== SUPV3L1 (Suv3 like RNA helicase), Chlorocebus sabaeus ==

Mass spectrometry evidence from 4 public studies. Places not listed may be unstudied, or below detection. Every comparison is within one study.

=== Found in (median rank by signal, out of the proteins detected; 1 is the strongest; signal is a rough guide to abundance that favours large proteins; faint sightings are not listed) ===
* COS-7 cells	#900 of 7900 (1 study)
* Vero E6 cells (Chlorocebus sabaeus with Severe acute respiratory syndrome coronavirus 2)	#1600 of 4400 (3 studies, 670 to 3400)
* Vero E6 cells	#2200 of 5100 (2 studies, 780 to 3600)